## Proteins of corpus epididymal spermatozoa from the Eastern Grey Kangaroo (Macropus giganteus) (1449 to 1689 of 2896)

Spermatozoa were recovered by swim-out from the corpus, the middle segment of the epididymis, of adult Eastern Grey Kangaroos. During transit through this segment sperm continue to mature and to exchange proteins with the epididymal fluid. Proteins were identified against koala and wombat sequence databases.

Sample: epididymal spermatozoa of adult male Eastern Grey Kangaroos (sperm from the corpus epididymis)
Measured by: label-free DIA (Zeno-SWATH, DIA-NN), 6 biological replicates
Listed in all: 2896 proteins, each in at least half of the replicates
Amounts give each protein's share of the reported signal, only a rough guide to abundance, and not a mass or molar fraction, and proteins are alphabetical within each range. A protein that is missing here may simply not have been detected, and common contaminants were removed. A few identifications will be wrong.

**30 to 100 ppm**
symbol,description,matched species
A0A4X2JUK4,ADAM metallopeptidase domain 8,Vombatus ursinus
A0A4X2K7Y6,Ig-like domain-containing protein,Vombatus ursinus
A0A4X2KYS8,"Isocitrate dehydrogenase [NAD] subunit, mitochondrial",Vombatus ursinus
A0A4X2LRV2,"Carnitine O-palmitoyltransferase 2, mitochondrial",Vombatus ursinus
AARS,Alanine--tRNA ligase,Phascolarctos cinereus
AASS,"Alpha-aminoadipic semialdehyde synthase, mitochondrial",Vombatus ursinus
ABCB8,Mitochondrial potassium channel ATP-binding subunit,Phascolarctos cinereus
ACACA,Acetyl-CoA carboxylase 1,Phascolarctos cinereus
ACO2,"Aconitate hydratase, mitochondrial",Phascolarctos cinereus
ACSL1,Long-chain-fatty-acid--CoA ligase,Phascolarctos cinereus
ACTN1,Actinin alpha 1,Vombatus ursinus
ACTR10,Actin-related protein 10,Vombatus ursinus
ACYP2,Acylphosphatase,Vombatus ursinus
ADD1,Alpha-adducin,Vombatus ursinus
ADSL,Adenylosuccinate lyase,Phascolarctos cinereus
ADSS,,Vombatus ursinus
ALG5,Dolichyl-phosphate beta-glucosyltransferase,Phascolarctos cinereus
ANKEF1,Ankyrin repeat and EF-hand domain containing 1,Vombatus ursinus
ANKFY1,Rabankyrin-5 isoform X1,Phascolarctos cinereus
ANP32E,Acidic leucine-rich nuclear phosphoprotein 32 family member,Phascolarctos cinereus
AP1S1,AP complex subunit sigma,Phascolarctos cinereus
AP2A1,AP-2 complex subunit alpha,Vombatus ursinus
AP2B1,AP complex subunit beta,Phascolarctos cinereus
APEX1,DNA repair nuclease/redox regulator APEX1,Phascolarctos cinereus
ARMH3,Armadillo like helical domain containing 3,Vombatus ursinus
ARPC1A,Actin-related protein 2/3 complex subunit,Vombatus ursinus
ARPC5L,Actin-related protein 2/3 complex subunit 5,Phascolarctos cinereus
ASPA,Aspartoacylase,Vombatus ursinus
ATP13A1,Endoplasmic reticulum transmembrane helix translocase,Phascolarctos cinereus
ATP6V1C1,V-type proton ATPase subunit C,Vombatus ursinus
ATP6V1G1,V-type proton ATPase subunit G,Phascolarctos cinereus
BAG5,BAG family molecular chaperone regulator 5,Vombatus ursinus
BZW1,Basic leucine zipper and W2 domain-containing protein 1 isoform X2,Phascolarctos cinereus
C3,Complement C3,Vombatus ursinus
CARNS1,Carnosine synthase 1,Phascolarctos cinereus
CAT,Catalase,Phascolarctos cinereus
CBX3,Chromobox protein homolog 3 isoform X2,Phascolarctos cinereus
CCDC81,LOW QUALITY PROTEIN: coiled-coil domain-containing protein 81,Phascolarctos cinereus
CCDC90B,"Coiled-coil domain-containing protein 90B, mitochondrial isoform X1",Phascolarctos cinereus
CCN3,CCN family member 3,Vombatus ursinus
CDC37,Hsp90 co-chaperone Cdc37,Vombatus ursinus
CDK5RAP3,LOW QUALITY PROTEIN: CDK5 regulatory subunit-associated protein 3,Phascolarctos cinereus
CFAP210,Cilia and flagella associated protein 210,Vombatus ursinus
CFAP57,Cilia- and flagella-associated protein 57,Phascolarctos cinereus
CFAP57,Cilia- and flagella-associated protein 57,Vombatus ursinus
CFAP70,Cilia and flagella associated protein 70,Vombatus ursinus
CHKB,Ethanolamine kinase,Vombatus ursinus
CHMP1A,Charged multivesicular body protein 1A,Vombatus ursinus
CHMP3,Charged multivesicular body protein 3,Vombatus ursinus
CLEC16A,Protein CLEC16A isoform X1,Phascolarctos cinereus
COL1A1,Collagen type I alpha 1 chain,Vombatus ursinus
COPE,Coatomer subunit epsilon,Vombatus ursinus
COPS2,COP9 signalosome complex subunit 2,Vombatus ursinus
CPNE3,Copine-3,Phascolarctos cinereus
CRABP1,Cellular retinoic acid-binding protein 1,Phascolarctos cinereus
CRYL1,L-gulonate 3-dehydrogenase,Phascolarctos cinereus
CUNH1orf50,Uncharacterized protein C1orf50 homolog,Phascolarctos cinereus
CYB5D1,Cytochrome b5 domain-containing protein 1,Vombatus ursinus
CYB5R1,NADH-cytochrome b5 reductase,Vombatus ursinus
DBNL,Drebrin-like protein,Vombatus ursinus
DDX5,Probable ATP-dependent RNA helicase DDX5,Phascolarctos cinereus
DHRS7B,Dehydrogenase/reductase SDR family member 7B,Phascolarctos cinereus
DHX9,ATP-dependent RNA helicase A,Phascolarctos cinereus
DNAH1,Dynein axonemal heavy chain 1,Vombatus ursinus
DNAH10,"LOW QUALITY PROTEIN: dynein heavy chain 10, axonemal",Phascolarctos cinereus
DNAH5,"Dynein heavy chain 5, axonemal isoform X1",Phascolarctos cinereus
DNAJA3,"DnaJ homolog subfamily A member 3, mitochondrial",Vombatus ursinus
DNAJB13,DnaJ homolog subfamily B member 13,Phascolarctos cinereus
DNAJB4,DnaJ heat shock protein family (Hsp40) member B4,Vombatus ursinus
DPP3,Dipeptidyl peptidase 3,Phascolarctos cinereus
DYNC1LI2,Dynein light intermediate chain,Phascolarctos cinereus
DYSF,Dysferlin,Vombatus ursinus
EFHC1,EF-hand domain-containing protein 1,Phascolarctos cinereus
EIF3A,Eukaryotic translation initiation factor 3 subunit A,Vombatus ursinus
EIF3D,Eukaryotic translation initiation factor 3 subunit D,Vombatus ursinus
EIF3K,Eukaryotic translation initiation factor 3 subunit K,Vombatus ursinus
EIF3M,Eukaryotic translation initiation factor 3 subunit M,Vombatus ursinus
EIF4A1,RNA helicase,Vombatus ursinus
EIF4B,Eukaryotic translation initiation factor 4B,Vombatus ursinus
EIF5,Eukaryotic translation initiation factor 5,Vombatus ursinus
EIF5B,Eukaryotic translation initiation factor 5B,Vombatus ursinus
EMC7,Endoplasmic reticulum membrane protein complex subunit 7,Vombatus ursinus
ETFRF1,Electron transfer flavoprotein regulatory factor 1,Vombatus ursinus
FAF1,FAS-associated factor 1,Vombatus ursinus
FAM49B,Protein FAM49B isoform X2,Phascolarctos cinereus
FARSA,Phenylalanine--tRNA ligase alpha subunit,Vombatus ursinus
FERMT1,FERM domain containing kindlin 1,Vombatus ursinus
FGA,Fibrinogen alpha chain,Phascolarctos cinereus
FGB,Fibrinogen beta chain,Vombatus ursinus
FGG,Fibrinogen gamma chain,Vombatus ursinus
FLNB,Filamin-B isoform X4,Phascolarctos cinereus
FNTA,Protein farnesyltransferase/geranylgeranyltransferase type-1 subunit alpha,Vombatus ursinus
FUBP3,Far upstream element-binding protein 3 isoform X1,Phascolarctos cinereus
FUS,RNA-binding protein FUS,Vombatus ursinus
GALNT7,Polypeptide N-acetylgalactosaminyltransferase,Phascolarctos cinereus
GCN1,GCN1 activator of EIF2AK4,Vombatus ursinus
GMPPB,Mannose-1-phosphate guanylyltransferase catalytic subunit beta,Phascolarctos cinereus
GNPAT,Dihydroxyacetone phosphate acyltransferase,Vombatus ursinus
GUSB,Beta-glucuronidase,Vombatus ursinus
HACD2,Very-long-chain (3R)-3-hydroxyacyl-CoA dehydratase,Phascolarctos cinereus
HDHD3,Haloacid dehalogenase-like hydrolase domain-containing protein 3,Vombatus ursinus
HK2,Hexokinase-2,Vombatus ursinus
HMGB3,High mobility group protein B3,Phascolarctos cinereus
HMGCL,"Hydroxymethylglutaryl-CoA lyase, mitochondrial",Vombatus ursinus
HSPA4,Heat shock 70 kDa protein 4,Vombatus ursinus
ISOC1,Isochorismatase domain-containing protein 1,Vombatus ursinus
LCP1,Plastin-2,Phascolarctos cinereus
LMF2,Lipase maturation factor,Vombatus ursinus
LMNA,Prelamin-A/C,Vombatus ursinus
LMNB1,Lamin-B1,Vombatus ursinus
LOC110194859,Cytosolic 5'-nucleotidase 1A-like isoform X1,Phascolarctos cinereus
LOC110198459,Alpha-N-acetylglucosaminidase,Phascolarctos cinereus
LOC110200408,Myotubularin-related protein 9,Phascolarctos cinereus
LOC110204947,Histone H1x,Phascolarctos cinereus
LOC110205873,Uridylate-specific endoribonuclease,Phascolarctos cinereus
LOC110209363,"Carnitine O-palmitoyltransferase 2, mitochondrial",Phascolarctos cinereus
LOC110209855,N-acylethanolamine-hydrolyzing acid amidase,Phascolarctos cinereus
LOC110220573,DnaJ homolog subfamily A member 1,Phascolarctos cinereus
LOC110220651,Uncharacterized protein LOC110220651,Phascolarctos cinereus
LOC110221072,NADH-cytochrome b5 reductase,Phascolarctos cinereus
LOC114029996,peptidylprolyl isomerase,Vombatus ursinus
LOC114030066,Acyl-coenzyme A thioesterase 1-like,Vombatus ursinus
LOC114034536,L-xylulose reductase,Vombatus ursinus
LOC114043137,Aldehyde dehydrogenase,Vombatus ursinus
LOC114043431,EF-hand domain-containing protein,Vombatus ursinus
LOC114049493,Nuclear pore complex protein Nup133,Vombatus ursinus
LOC114049732,RAB3 GTPase activating non-catalytic protein subunit 2,Vombatus ursinus
LOC114049845,Geranylgeranyl pyrophosphate synthase,Vombatus ursinus
LOC114053731,SSD domain-containing protein,Vombatus ursinus
LRRC18,Leucine-rich repeat-containing protein 18,Vombatus ursinus
LSM7,U6 snRNA-associated Sm-like protein LSm7,Phascolarctos cinereus
MAPK1,Mitogen-activated protein kinase,Vombatus ursinus
MATR3,Matrin-3,Vombatus ursinus
MINDY3,Ubiquitin carboxyl-terminal hydrolase MINDY,Vombatus ursinus
MLF1,Myeloid leukemia factor 1 isoform X3,Phascolarctos cinereus
MOV10,RNA helicase,Vombatus ursinus
MTHFD2,"Bifunctional methylenetetrahydrofolate dehydrogenase/cyclohydrolase, mitochondrial",Phascolarctos cinereus
MTX2,Metaxin-2,Phascolarctos cinereus
MUT,"Methylmalonyl-CoA mutase, mitochondrial",Phascolarctos cinereus
MVP,Major vault protein,Phascolarctos cinereus
MYADM,Myeloid-associated differentiation marker,Phascolarctos cinereus
MYH10,Myosin-10,Vombatus ursinus
NACA,Nascent polypeptide-associated complex subunit alpha,Phascolarctos cinereus
NAP1L4,Nucleosome assembly protein 1 like 4,Vombatus ursinus
NCLN,Nicalin,Vombatus ursinus
NME1,Nucleoside diphosphate kinase,Vombatus ursinus
NNT,"NAD(P) transhydrogenase, mitochondrial",Vombatus ursinus
NOMO2,Nodal modulator 2 isoform X8,Phascolarctos cinereus
NT5E,5'-nucleotidase,Phascolarctos cinereus
NUP107,Nuclear pore complex protein,Phascolarctos cinereus
NUP205,Nucleoporin 205,Vombatus ursinus
NUP37,Nucleoporin Nup37,Vombatus ursinus
NUP50,Nuclear pore complex protein Nup50,Vombatus ursinus
NUP54,54 kDa nucleoporin,Vombatus ursinus
NUP98,Nuclear pore complex protein Nup98-Nup96,Phascolarctos cinereus
OLA1,Obg-like ATPase 1,Vombatus ursinus
OSBP,Oxysterol-binding protein,Phascolarctos cinereus
OTUB1,Ubiquitin thioesterase,Vombatus ursinus
OXSM,"3-oxoacyl-[acyl-carrier-protein] synthase, mitochondrial",Phascolarctos cinereus
OXSR1,Serine/threonine-protein kinase OSR1,Phascolarctos cinereus
PACSIN2,Protein kinase C and casein kinase substrate in neurons 2,Vombatus ursinus
PCYT1A,choline-phosphate cytidylyltransferase,Phascolarctos cinereus
PDCD11,Protein RRP5 homolog,Phascolarctos cinereus
PFN3,Profilin,Phascolarctos cinereus
PICALM,Phosphatidylinositol-binding clathrin assembly protein,Vombatus ursinus
PIN1,Peptidyl-prolyl cis-trans isomerase,Vombatus ursinus
PLD3,5'-3' exonuclease PLD3,Phascolarctos cinereus
PMPCA,Mitochondrial-processing peptidase subunit alpha,Phascolarctos cinereus
POFUT2,GDP-fucose protein O-fucosyltransferase 2,Phascolarctos cinereus
PPCS,Phosphopantothenate--cysteine ligase,Phascolarctos cinereus
PPP1CC,Serine/threonine-protein phosphatase,Vombatus ursinus
PPP2R5C,Serine/threonine-protein phosphatase 2A 56 kDa regulatory subunit,Vombatus ursinus
PSMA8,Proteasome subunit alpha type,Phascolarctos cinereus
PSMB6,Proteasome subunit beta,Phascolarctos cinereus
PTBP1,Polypyrimidine tract-binding protein 1,Vombatus ursinus
PTPN9,Tyrosine-protein phosphatase non-receptor type 9,Phascolarctos cinereus
QARS1,Glutamine--tRNA ligase,Vombatus ursinus
QRICH2,Glutamine-rich protein 2,Phascolarctos cinereus
QSOX1,Sulfhydryl oxidase,Vombatus ursinus
RAB43,Ras-related protein Rab-43,Phascolarctos cinereus
RAB8A,small monomeric GTPase,Phascolarctos cinereus
RAD23A,UV excision repair protein RAD23,Vombatus ursinus
RAD50,DNA repair protein RAD50,Vombatus ursinus
RANBP17,RAN binding protein 17,Vombatus ursinus
RGS22,Regulator of G-protein signaling 22 isoform X1,Phascolarctos cinereus
RIBC2,RIB43A-like with coiled-coils protein 2,Phascolarctos cinereus
RNPEP,Aminopeptidase B,Phascolarctos cinereus
RRAGB,Ras-related GTP-binding protein,Vombatus ursinus
RUVBL2,RuvB-like helicase,Phascolarctos cinereus
S100A4,Protein S100,Phascolarctos cinereus
SARS,"Serine--tRNA ligase, cytoplasmic",Phascolarctos cinereus
SAXO1,Stabilizer of axonemal microtubules 1,Phascolarctos cinereus
SDCBP,Syntenin-1 isoform X1,Phascolarctos cinereus
SDR39U1,Short chain dehydrogenase/reductase family 39U member 1,Vombatus ursinus
SEC24D,Protein transport protein Sec24D,Phascolarctos cinereus
SEC61B,Protein transport protein Sec61 subunit beta,Phascolarctos cinereus
SEC63,Translocation protein SEC63 homolog,Phascolarctos cinereus
SEPSECS,O-phosphoseryl-tRNA(Sec) selenium transferase,Vombatus ursinus
SF3B3,Splicing factor 3B subunit 3,Vombatus ursinus
SH3GLB2,Endophilin-B2,Vombatus ursinus
SLC25A32,Solute carrier family 25 member 32,Vombatus ursinus
SLC25A34,Solute carrier family 25 member 34,Phascolarctos cinereus
SLC25A35,Solute carrier family 25 member 35 isoform X2,Phascolarctos cinereus
SLC25A37,Mitoferrin-1,Vombatus ursinus
SLC26A8,LOW QUALITY PROTEIN: testis anion transporter 1,Phascolarctos cinereus
SLC2A3,"Solute carrier family 2, facilitated glucose transporter member 3",Vombatus ursinus
SLC30A9,"Proton-coupled zinc antiporter SLC30A9, mitochondrial",Phascolarctos cinereus
SLC3A2,Solute carrier family 3 member 2,Vombatus ursinus
SLC4A1,Anion exchange protein,Phascolarctos cinereus
SNRPA1,Small nuclear ribonucleoprotein polypeptide A',Vombatus ursinus
SNRPD2,Small nuclear ribonucleoprotein Sm D2,Phascolarctos cinereus
SPMIP1,Sperm microtubule inner protein 1,Vombatus ursinus
SPTB,Spectrin beta chain,Phascolarctos cinereus
SPTBN1,Spectrin beta chain,Vombatus ursinus
SRSF6,Serine and arginine rich splicing factor 6,Vombatus ursinus
SSBP1,"Single-stranded DNA-binding protein, mitochondrial",Vombatus ursinus
STXBP2,Syntaxin-binding protein 2 isoform X4,Phascolarctos cinereus
SUCLG2,"Succinate--CoA ligase [GDP-forming] subunit beta, mitochondrial",Vombatus ursinus
SUGT1,"SGT1 homolog, MIS12 kinetochore complex assembly cochaperone",Vombatus ursinus
SYNCRIP,Synaptotagmin binding cytoplasmic RNA interacting protein,Vombatus ursinus
TARS2,"Threonine--tRNA ligase, mitochondrial",Phascolarctos cinereus
TBCA,Tubulin-specific chaperone A,Phascolarctos cinereus
TKTL1,Transketolase,Phascolarctos cinereus
TMLHE,"Trimethyllysine dioxygenase, mitochondrial",Phascolarctos cinereus
TRAPPC3,Trafficking protein particle complex subunit,Phascolarctos cinereus
TRAPPC5,Trafficking protein particle complex subunit 5,Phascolarctos cinereus
TSFM,"Elongation factor Ts, mitochondrial",Vombatus ursinus
TSSK6,Testis-specific serine/threonine-protein kinase 6,Vombatus ursinus
TXNL1,Thioredoxin-like protein 1,Vombatus ursinus
UBA1,Ubiquitin-like modifier-activating enzyme 1,Vombatus ursinus
UBE2K,Ubiquitin-conjugating enzyme E2 K,Vombatus ursinus
UBE2Z,Ubiquitin-conjugating enzyme E2 Z,Phascolarctos cinereus
UBR4,LOW QUALITY PROTEIN: E3 ubiquitin-protein ligase UBR4,Phascolarctos cinereus
USP4,Ubiquitin carboxyl-terminal hydrolase,Vombatus ursinus
VAMP8,Vesicle-associated membrane protein 8,Vombatus ursinus
VKORC1L1,vitamin-K-epoxide reductase (warfarin-sensitive),Vombatus ursinus
VPS35,Vacuolar protein sorting-associated protein 35,Vombatus ursinus
VWA8,von Willebrand factor A domain-containing protein 8,Phascolarctos cinereus
WDR44,WD repeat-containing protein 44,Phascolarctos cinereus
XDH,Xanthine dehydrogenase/oxidase,Vombatus ursinus
YARS2,Tyrosine--tRNA ligase,Vombatus ursinus